PF3D7_1030500 (26S proteasome regulatory subunit RPN9, putative) in Plasmodium falciparum

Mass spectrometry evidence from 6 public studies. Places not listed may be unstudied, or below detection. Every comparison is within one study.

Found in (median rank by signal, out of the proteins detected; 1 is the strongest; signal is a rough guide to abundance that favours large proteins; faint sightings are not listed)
cultured cells — no. 530 of 3800 (2 studies, 430 to 620)
stage V gametocytes — no. 460 of 2300 (1 study)
asexual blood stage (Plasmodium falciparum with Homo sapiens) — no. 1100 of 5900 (1 study)
gametocytes — no. 990 of 4300 (1 study)
cultured cells (Plasmodium falciparum with Homo sapiens) — no. 1400 of 2500 (1 study)

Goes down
GID2 knockout vs wild type — Plasmodium falciparum parasites in cultured human red blood cells, whole cell lysate — 1.6-fold (n=5)

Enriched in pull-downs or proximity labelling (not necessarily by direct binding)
PfSAMS-GFP-BirA pull-down vs wild-type NF54 control pull-down — streptavidin pull-downs from schizont-stage Plasmodium falciparum NF54 parasites cultured in human erythrocytes — 2.4-fold (n=3)